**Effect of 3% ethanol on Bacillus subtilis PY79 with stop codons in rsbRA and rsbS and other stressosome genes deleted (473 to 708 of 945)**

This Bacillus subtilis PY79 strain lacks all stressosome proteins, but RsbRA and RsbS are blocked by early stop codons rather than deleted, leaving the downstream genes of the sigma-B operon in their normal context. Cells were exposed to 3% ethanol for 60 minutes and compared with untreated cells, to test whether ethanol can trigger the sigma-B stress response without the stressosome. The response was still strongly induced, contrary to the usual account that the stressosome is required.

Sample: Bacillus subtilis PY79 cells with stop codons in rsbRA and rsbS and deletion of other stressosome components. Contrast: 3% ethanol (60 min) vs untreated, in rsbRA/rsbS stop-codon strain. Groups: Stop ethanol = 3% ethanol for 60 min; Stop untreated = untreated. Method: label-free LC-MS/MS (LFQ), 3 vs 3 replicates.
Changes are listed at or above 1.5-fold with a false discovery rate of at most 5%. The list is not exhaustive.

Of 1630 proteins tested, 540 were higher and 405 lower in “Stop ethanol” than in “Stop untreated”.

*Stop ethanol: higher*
Symbol	Accession	Protein	Fold change	q
yjoB	O34703	Uncharacterized ATPase YjoB	3.5×	9e-07
ycnE	P94425	Putative monooxygenase YcnE	3.5×	2e-06
yusU	O32187	Uncharacterized protein YusU	3.5×	0.0009
sucD	P80865	Succinate--CoA ligase [ADP-forming] subunit alpha	3.5×	8e-08
yaaL	P37533	Uncharacterized protein YaaL	3.5×	8e-06
darA	P37538	Cyclic di-AMP receptor A	3.5×	1e-06
ylaL	O07636	Uncharacterized protein YlaL	3.5×	9e-06
gtaB	Q05852	UTP--glucose-1-phosphate uridylyltransferase	3.5×	3e-07
ydjP	O34592	AB hydrolase superfamily protein YdjP	3.5×	0.0005
ypuA	P31847	Uncharacterized protein YpuA	3.5×	2e-05
ymfH	O31766	Uncharacterized zinc protease YmfH	3.4×	3e-07
mhqD	O34842	Putative hydrolase MhqD	3.4×	5e-06
ytjP	O34944	Putative dipeptidase YtjP	3.4×	7e-08
galK	P39574	Galactokinase	3.4×	5e-07
ypjQ	P54173	Uncharacterized protein YpjQ	3.4×	6e-07
pnbA	P37967	Para-nitrobenzyl esterase	3.4×	2e-06
ysnA	P94558	dITP/XTP pyrophosphatase	3.3×	7e-08
ysdC	P94521	Putative aminopeptidase YsdC	3.3×	6e-06
buk	P54532	Probable butyrate kinase	3.3×	5e-07
yvlB	O34628	Uncharacterized protein YvlB	3.3×	4e-07
ykuU	O34564	Putative peroxiredoxin YkuU	3.3×	3e-05
yfkK	O35019	UPF0435 protein YfkK	3.3×	3e-07
yobJ	O34774	Uncharacterized protein YobJ	3.2×	2e-06
ymfF	O31764	Probable inactive metalloprotease YmfF	3.2×	2e-07
yknY	O31711	Uncharacterized ABC transporter ATP-binding protein YknY	3.1×	2e-06
ppsA	P39845	Plipastatin synthase subunit A	3.1×	0.0001
sinR	P06533	HTH-type transcriptional regulator SinR	3.1×	1e-05
ahpF	P42974	NADH dehydrogenase	3.1×	9e-08
ydjH	O35004	UPF0603 protein YdjH	3.1×	3e-06
hit	O07513	Protein hit	3×	2e-07
yfkJ	O35016	Low molecular weight protein-tyrosine-phosphatase YfkJ	3×	4e-05
remA	Q7WY72	Extracellular matrix regulatory protein A	3×	4e-06
yqhT	P54518	Uncharacterized peptidase YqhT	3×	3e-07
phoE	O07617	Uncharacterized phosphatase PhoE	3×	8e-07
yqgA	P54484	Cell wall-binding protein YqgA	3×	2e-06
ydbS	P96615	UPF0699 transmembrane protein YdbS	3×	0.0004
copZ	O32221	Copper chaperone CopZ	2.9×	0.002
abh	P39758	Putative transition state regulator Abh	2.9×	4e-07
hag	P02968	Flagellin	2.9×	1e-06
yvcT	O32264	Probable 2-ketogluconate reductase	2.9×	6e-07
fbp	Q45597	Fructose-1,6-bisphosphatase class 3	2.9×	1e-06
yeaA	O34803	Uncharacterized protein YeaA	2.9×	7e-06
cspB	P32081	Cold shock protein CspB	2.9×	0.0003
ilvD	P51785	Dihydroxy-acid dehydratase	2.9×	4e-05
yqiT	P54531	Leucine dehydrogenase	2.9×	1e-07
ptsH	P08877	Phosphocarrier protein HPr	2.9×	0.0009
infA	P20458	Translation initiation factor IF-1	2.8×	4e-07
murQ	Q45582	N-acetylmuramic acid 6-phosphate etherase	2.8×	0.002
yjcS	O31641	Uncharacterized protein YjcS	2.8×	7e-06
yqkB	P54565	Uncharacterized protein YqkB	2.8×	2e-05
cspC	P39158	Cold shock protein CspC	2.8×	2e-06
gcvT	P54378	Aminomethyltransferase	2.8×	1e-06
yrbC	P94447	Probable transcriptional regulatory protein YrbC	2.8×	1e-05
nadE	P08164	NH(3)-dependent NAD(+) synthetase	2.8×	2e-06
yutI	O32119	Putative nitrogen fixation protein YutI	2.8×	2e-07
ypmA	P54395	Uncharacterized protein YpmA	2.8×	7e-07
salA	P50863	Iron-sulfur cluster carrier protein	2.8×	1e-07
ytpP	O34357	Thioredoxin-like protein YtpP	2.7×	1e-06
ydjI	O34789	Uncharacterized protein YdjI	2.7×	7e-07
ispH	P54473	4-hydroxy-3-methylbut-2-enyl diphosphate reductase	2.7×	2e-07
ywdI	P39617	Uncharacterized protein YwdI	2.7×	1e-06
ykvY	O31689	Putative dipeptidase YkvY	2.7×	5e-06
brxB	P54534	Bacilliredoxin BrxB	2.7×	2e-05
yrkD	P54431	Uncharacterized protein YrkD	2.7×	0.0003
rapB	P70962	Response regulator aspartate phosphatase B	2.7×	2e-06
yoyC	O68260	Uncharacterized protein YoyC	2.7×	3e-06
yqiR	P54529	Putative sigma L-dependent transcriptional regulator YqiR	2.7×	3e-05
ilvC	P37253	Ketol-acid reductoisomerase (NADP(+))	2.7×	0.001
lytB	Q02113	Amidase enhancer	2.7×	2e-06
chdC	P39645	Coproheme decarboxylase	2.7×	2e-06
yjzI/yoyH	C0H3Z3	Uncharacterized protein YjzI	2.7×	4e-06
rpmJ	P20278	Large ribosomal subunit protein bL36	2.7×	0.003
purT	P39771	Formate-dependent phosphoribosylglycinamide formyltransferase	2.7×	2e-06
rlbA	P05650	Probable ribosome maturation protein RlbA	2.7×	1e-05
dat	O07597	D-alanine aminotransferase	2.6×	0.001
sppA	O34525	Putative signal peptide peptidase SppA	2.6×	8e-06
yhcW	P54607	Putative phosphatase YhcW	2.6×	3e-05
hmoA	O31534	Heme-degrading monooxygenase HmoA	2.6×	1e-05
greA	P80240	Transcription elongation factor GreA	2.6×	2e-07
rpmB	P37807	Large ribosomal subunit protein bL28	2.6×	0.002
odhB	P16263	Dihydrolipoyllysine-residue succinyltransferase component of 2-oxoglutarate dehydrogenase complex	2.6×	2e-07
ycsE	P42962	5-amino-6-(5-phospho-D-ribitylamino)uracil phosphatase YcsE	2.6×	2e-06
lytC	Q02114	N-acetylmuramoyl-L-alanine amidase LytC	2.6×	5e-07
rpmD	P19947	Large ribosomal subunit protein uL30	2.6×	0.0007
yfjR	O34969	Uncharacterized oxidoreductase YfjR	2.6×	7e-06
oppA	P24141	Oligopeptide-binding protein OppA	2.5×	3e-07
yknX	O31710	Putative efflux system component YknX	2.5×	2e-06
suhB	Q45499	Inositol-1-monophosphatase	2.5×	2e-05
ampS	P39762	Aminopeptidase AmpS	2.5×	6e-07
yknW	O31709	Membrane protein YknW	2.5×	2e-05
ypwA	P50848	Carboxypeptidase 1	2.5×	4e-07
yozO	O31847	Uncharacterized protein YozO	2.5×	6e-07
ymcA	O31779	Uncharacterized protein YmcA	2.5×	4e-06
ydcI	O31489	Uncharacterized protein YdcI	2.5×	6e-07
pepA	O32106	Probable cytosol aminopeptidase	2.5×	5e-07
odhA	P23129	2-oxoglutarate dehydrogenase E1 component	2.4×	3e-07
rarA	O34528	Replication-associated recombination protein A	2.4×	0.0009
rpmA	P05657	Large ribosomal subunit protein bL27	2.4×	8e-06
gcvPA	P54376	Probable glycine dehydrogenase (decarboxylating) subunit 1	2.4×	3e-05
ysnB	P94559	Probable metallophosphoesterase YsnB	2.4×	3e-06
yitU	P70947	5-amino-6-(5-phospho-D-ribitylamino)uracil phosphatase YitU	2.4×	2e-06
ykuJ	O34588	Uncharacterized protein YkuJ	2.4×	2e-06
yhfI	O07607	Probable metallo-hydrolase YhfI	2.4×	2e-06
bfmBC	P54533	Dihydrolipoyl dehydrogenase	2.4×	2e-06
bdhA	O34788	(R,R)-butanediol dehydrogenase	2.4×	2e-06
cypB	O08336	Bifunctional cytochrome P450/NADPH--P450 reductase 2	2.4×	4e-06
kduI	P50843	4-deoxy-L-threo-5-hexosulose-uronate ketol-isomerase	2.4×	9e-06
ydbP	P96611	Thioredoxin-like protein YdbP	2.4×	2e-06
ydgJ	P96708	Uncharacterized HTH-type transcriptional regulator YdgJ	2.4×	6e-05
ylxM	P37104	UPF0122 protein YlxM	2.3×	5e-05
htrA	O34358	Serine protease Do-like HtrA	2.3×	2e-06
ypgR	P54169	Uncharacterized protein YpgR	2.3×	5e-07
rsbT	P42411	Serine/threonine-protein kinase RsbT	2.3×	0.0002
mtrB	P19466	Transcription attenuation protein MtrB	2.3×	1e-06
mhqA	O34689	Putative ring-cleaving dioxygenase MhqA	2.3×	2e-05
bsaA	P52035	Glutathione peroxidase homolog BsaA	2.3×	0.001
yvaP	O32238	Uncharacterized HTH-type transcriptional regulator YvaP	2.2×	2e-05
trxB	P80880	Thioredoxin reductase	2.2×	5e-07

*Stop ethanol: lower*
Symbol	Accession	Name	Fold change	q
mtlF	C0H3V2	Mannitol-specific phosphotransferase enzyme IIA component	1.9×	1e-06
pbpB	Q07868	Penicillin-binding protein 2B	1.9×	0.002
hemZ	Q796V8	Oxygen-independent coproporphyrinogen-III oxidase-like protein HemZ	1.9×	6e-05
queF	O31678	NADPH-dependent 7-cyano-7-deazaguanine reductase	1.9×	2e-05
rplD	P42921	Large ribosomal subunit protein uL4	1.9×	2e-06
ansB	P26899	Aspartate ammonia-lyase	1.9×	4e-05
psd	P39822	Phosphatidylserine decarboxylase proenzyme	1.9×	0.0009
opuAB	P46921	Glycine betaine transport system permease protein OpuAB	1.9×	3e-05
lysC	P08495	Aspartokinase 2	1.8×	9e-05
cheA	P29072	Chemotaxis protein CheA	1.8×	7e-05
queD	O31676	6-carboxy-5,6,7,8-tetrahydropterin synthase	1.8×	0.0007
manR	O31644	Transcriptional regulator ManR	1.8×	1e-05
tcyA	P42199	L-cystine-binding protein TcyA	1.8×	1e-06
opuAC	P46922	Glycine betaine-binding protein OpuAC	1.8×	0.0003
tagE	P13484	Poly(glycerol-phosphate) alpha-glucosyltransferase	1.8×	2e-06
ypsC	P50840	Putative RNA methyltransferase YpsC	1.8×	5e-06
rpsD	P21466	Small ribosomal subunit protein uS4	1.8×	1e-06
yukC	P71070	ESX secretion system protein YukC	1.8×	0.001
ykrK	O31656	Uncharacterized protein YkrK	1.8×	0.0002
hepT	P31114	Heptaprenyl diphosphate synthase component 2	1.8×	0.0001
ylbH	O34331	Putative rRNA methyltransferase YlbH	1.8×	2e-05
dus2	O31546	Probable tRNA-dihydrouridine synthase 2	1.8×	2e-05
era	P42182	GTPase Era	1.8×	1e-05
miaB	O31778	tRNA-2-methylthio-N(6)-dimethylallyladenosine synthase	1.8×	5e-06
purU	O34990	Formyltetrahydrofolate deformylase	1.8×	0.0006
plsX	P71018	Phosphate acyltransferase	1.8×	5e-06
map	P19994	Methionine aminopeptidase 1	1.8×	8e-06
yqeK	P54456	Bis(5'-nucleosyl)-tetraphosphatase, symmetrical	1.8×	4e-05
dnaN	P05649	Beta sliding clamp	1.8×	2e-06
purB	P12047	Adenylosuccinate lyase	1.8×	3e-06
rpoA	P20429	DNA-directed RNA polymerase subunit alpha	1.8×	4e-06
bdbD	O32218	Disulfide bond formation protein D	1.8×	7e-06
polC	P13267	DNA polymerase III PolC-type	1.8×	6e-05
yqzC	O32023	Uncharacterized protein YqzC	1.8×	6e-06
walK	Q45614	Sensor histidine kinase WalK	1.8×	0.0002
rpoB	P37870	DNA-directed RNA polymerase subunit beta	1.8×	2e-06
secDF	O32047	Protein translocase subunit SecDF	1.8×	4e-06
dbpA	P42305	ATP-dependent RNA helicase DbpA	1.8×	1e-05
fruA	P71012	PTS system fructose-specific EIIABC component	1.8×	0.0001
yrbF	O32052	Sec translocon accessory complex subunit YrbF	1.8×	3e-06
rbsD	P36946	D-ribose pyranase	1.8×	8e-06
dnaA	P05648	Chromosomal replication initiator protein DnaA	1.8×	2e-05
ylmE	O31727	Pyridoxal phosphate homeostasis protein	1.8×	0.0003
rbsK	P36945	Ribokinase	1.8×	5e-06
rpsE	P21467	Small ribosomal subunit protein uS5	1.8×	2e-06
treA	P39795	Trehalose-6-phosphate hydrolase	1.8×	2e-06
plsC	O07584	1-acyl-sn-glycerol-3-phosphate acyltransferase	1.8×	2e-05
dnaD	P39787	Replicative helicase loading/DNA remodeling protein DnaD	1.8×	0.006
tcdA	O32037	tRNA threonylcarbamoyladenosine dehydratase	1.8×	3e-06
rsmA	P37468	Ribosomal RNA small subunit methyltransferase A	1.8×	2e-05
bglA	P42973	Aryl-phospho-beta-D-glucosidase BglA	1.8×	2e-06
yjhA	O34725	Uncharacterized lipoprotein YjhA	1.7×	6e-05
rho	Q03222	Transcription termination factor Rho	1.7×	4e-06
mnmM	O34614	tRNA (mnm(5)s(2)U34)-methyltransferase	1.7×	0.0002
mleA	P54572	NAD-dependent malic enzyme 1	1.7×	7e-05
rnc	P51833	Ribonuclease 3	1.7×	8e-06
glpK	P18157	Glycerol kinase	1.7×	4e-06
pyrG	P13242	CTP synthase	1.7×	3e-06
swrC	O31501	Swarming motility protein SwrC	1.7×	7e-06
lysS	P37477	Lysine--tRNA ligase	1.7×	2e-06
rasP	O31754	Regulator of sigma-W protease RasP	1.7×	1e-05
ribBA	P17620	Riboflavin biosynthesis protein RibBA	1.7×	1e-05
smc	P51834	Chromosome partition protein Smc	1.7×	6e-05
ybfF	O31446	Uncharacterized protein YbfF	1.7×	7e-05
rplN	P12875	Large ribosomal subunit protein uL14	1.7×	6e-06
hslO	P37565	33 kDa chaperonin	1.7×	9e-06
fusA	P80868	Elongation factor G	1.7×	3e-06
metK	P54419	S-adenosylmethionine synthase	1.7×	8e-06
ytqA	O35008	Uncharacterized protein YtqA	1.7×	0.0001
glyQ	P54380	Glycine--tRNA ligase alpha subunit	1.7×	2e-05
yhcH	P54592	Uncharacterized ABC transporter ATP-binding protein YhcH	1.7×	4e-05
yfmG	O34722	Uncharacterized protein YfmG	1.7×	0.003
recG	O34942	ATP-dependent DNA helicase RecG	1.7×	0.04
fabD	P71019	Malonyl CoA-acyl carrier protein transacylase	1.7×	3e-06
accC1	P49787	Biotin carboxylase 1	1.7×	3e-06
nusA	P32727	Transcription termination/antitermination protein NusA	1.7×	4e-06
atpH	P37811	ATP synthase subunit delta	1.7×	0.0001
srfAA	P27206	Surfactin synthase subunit 1	1.7×	3e-06
yugH	Q795M6	Putative aminotransferase YugH	1.7×	0.0001
der	P50743	GTPase Der	1.7×	5e-06
ymxG	Q04805	Uncharacterized zinc protease YmxG	1.7×	9e-06
rpsB	P21464	Small ribosomal subunit protein uS2	1.7×	3e-06
fabF	O34340	3-oxoacyl-[acyl-carrier-protein] synthase 2	1.7×	1e-05
bmrA	O06967	Multidrug resistance ABC transporter ATP-binding/permease protein BmrA	1.7×	0.0001
rnmV	P37547	Ribonuclease M5	1.7×	0.0002
pbpX	O31773	Putative penicillin-binding protein PbpX	1.7×	0.0007
fabHA	O34746	Beta-ketoacyl-[acyl-carrier-protein] synthase III 1	1.7×	7e-06
nusG	Q06795	Transcription termination/antitermination protein NusG	1.7×	6e-05
khpB	Q01620	RNA-binding protein KhpB	1.6×	0.0001
feuA	P40409	Iron-uptake system-binding protein	1.6×	0.005
srfAB	Q04747	Surfactin synthase subunit 2	1.6×	3e-06
yerA	O34909	Putative adenine deaminase YerA	1.6×	0.0001
fadR	P94548	Fatty acid metabolism regulator protein	1.6×	0.0007
yubF	O32082	Uncharacterized membrane protein YubF	1.6×	0.005
rplA	Q06797	Large ribosomal subunit protein uL1	1.6×	3e-06
ispA	P54383	Farnesyl diphosphate synthase	1.6×	0.0001
rnpA	P25814	Ribonuclease P protein component	1.6×	0.005
accA	O34847	Acetyl-coenzyme A carboxylase carboxyl transferase subunit alpha	1.6×	5e-06
ytbE	O34678	Uncharacterized oxidoreductase YtbE	1.6×	0.0002
yclJ	P94413	Uncharacterized transcriptional regulatory protein YclJ	1.6×	0.0003
ytrE	O34392	ABC transporter ATP-binding protein YtrE	1.6×	0.0005
nusB	P54520	Transcription antitermination protein NusB	1.6×	0.0004
fabG	P51831	3-oxoacyl-[acyl-carrier-protein] reductase FabG	1.6×	6e-06
thyA1	P0CI79	Thymidylate synthase 1	1.6×	2e-05
lgt	O34752	Phosphatidylglycerol--prolipoprotein diacylglyceryl transferase	1.6×	0.0002
murE	Q03523	UDP-N-acetylmuramoyl-L-alanyl-D-glutamate--2,6-diaminopimelate ligase	1.6×	7e-06
dhbC	P45744	Isochorismate synthase DhbC	1.6×	0.0003
udk	O32033	Uridine kinase	1.6×	2e-05
infC	P55872	Translation initiation factor IF-3	1.6×	6e-06
rpsC	P21465	Small ribosomal subunit protein uS3	1.6×	1e-05
trmB	O34522	tRNA (guanine-N(7)-)-methyltransferase	1.6×	7e-06
gbsB	P71017	Choline dehydrogenase	1.6×	0.02
yeaC	P94474	Uncharacterized protein YeaC	1.6×	0.001
coaBC	O35033	Coenzyme A biosynthesis bifunctional protein CoaBC	1.6×	0.0003
yhaM	O07521	3'-5' exoribonuclease YhaM	1.6×	7e-05
yycH	Q794W0	Two-component system WalR/WalK regulatory protein YycH	1.6×	0.001
prmA	P54460	Ribosomal protein L11 methyltransferase	1.6×	2e-05
sftA	C0SP86	DNA translocase SftA	1.6×	8e-06